== NAA15 – N-alpha-acetyltransferase 15, NatA auxiliary subunit, Equus caballus [ENSECAP00000017864] ==

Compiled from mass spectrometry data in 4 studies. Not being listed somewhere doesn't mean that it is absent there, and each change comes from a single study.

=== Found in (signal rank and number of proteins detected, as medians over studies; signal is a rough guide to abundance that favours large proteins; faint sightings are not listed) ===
* myofibroblasts: no. 810 of 3200 (1 study)
* right atrium: no. 1000 of 3900 (2 studies, 770 to 1300)
* left ventricle: no. 1200 of 3600 (2 studies, 890 to 1400)
* right ventricle: no. 1300 of 4600 (1 study)
* left atrium: no. 1400 of 3100 (3 studies, 720 to 1700)